**Rattus norvegicus Glyr1 Cytokine-like nuclear factor N-PAC**

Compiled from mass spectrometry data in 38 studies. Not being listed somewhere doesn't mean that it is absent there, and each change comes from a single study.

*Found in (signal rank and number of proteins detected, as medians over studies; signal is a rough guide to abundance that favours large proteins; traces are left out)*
- INS-1E cells — no. 1500 of 10000 (1 study)
- heart primordium — no. 1300 of 7200 (1 study)
- R28 cells — no. 1000 of 4200 (1 study)
- thymus — no. 1000 of 3800 (1 study)
- INS-1 832/13 cells — no. 1100 of 3200 (1 study)
- ovary — no. 980 of 2400 (1 study)
- primitive heart tube — no. 1700 of 7100 (1 study)
- spleen — no. 1200 of 2600 (1 study)
- neurointermediate lobe of pituitary — no. 2000 of 7400 (2 studies, 1900 to 2200)
- NR8383 cells — no. 2200 of 6000 (1 study)
- glomerulus — no. 2200 of 6200 (1 study)
- INS-1 cells — no. 2000 of 5000 (1 study)
- lung — no. 2100 of 5100 (3 studies, 1300 to 2800)
- cortical neurons — no. 2000 of 4700 (1 study)
- kidney tubules — no. 2500 of 5900 (1 study)
- atrial cardiomyocytes — no. 2100 of 4400 (1 study)
- cerebellum molecular layer — no. 2400 of 5100 (1 study)
- prostate — no. 2100 of 3900 (1 study)
- bone marrow mesenchymal stromal cells — no. 2900 of 7300 (1 study)
- kidney — no. 2200 of 4000 (6 studies, 1600 to 3600)
- heart — no. 2800 of 6500 (2 studies, 2300 to 3400)
- testis — no. 1900 of 3000 (4 studies, 1700 to 3600)
- liver — no. 2000 of 3400 (5 studies, 1500 to 3300)
- hippocampus — no. 3500 of 8500 (2 studies, 3300 to 3700)
- astrocytes — no. 2400 of 3700 (1 study)
- PC12 cells — no. 2400 of 3600 (1 study)
- cardiomyocytes — no. 3000 of 5500 (1 study)
- spinal cord — no. 3300 of 6200 (3 studies, 2300 to 3700)
- submandibular gland — no. 3000 of 4700 (1 study)
- medial amygdala — no. 2900 of 4500 (1 study)
- cerebellar white matter — no. 3100 of 4900 (1 study)
- left atrium — no. 3400 of 5600 (1 study)
- right ventricle — no. 3400 of 5300 (1 study)
- left ventricle — no. 3600 of 5400 (1 study)
- right atrium — no. 3800 of 5700 (1 study)

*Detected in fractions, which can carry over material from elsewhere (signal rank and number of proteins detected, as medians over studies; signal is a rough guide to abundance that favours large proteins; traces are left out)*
- INS-1E cells, nucleus — no. 200 of 9300 (1 study)
- INS-1E cells, membranes — no. 1800 of 9300 (1 study)

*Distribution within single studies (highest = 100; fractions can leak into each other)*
- fractions of INS-1E cells: nucleus 100, whole 6, membranes 4, cytoplasm 1

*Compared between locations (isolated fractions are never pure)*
- Rattus norvegicus INS-1E cells; cytoplasm vs total lysate: 15× lower (n=3)
- Rattus norvegicus INS-1E cells; membrane fraction vs total lysate: 1.7× lower (n=3)
- Rattus norvegicus INS-1E cells; nucleus vs total lysate: 15× higher (n=3)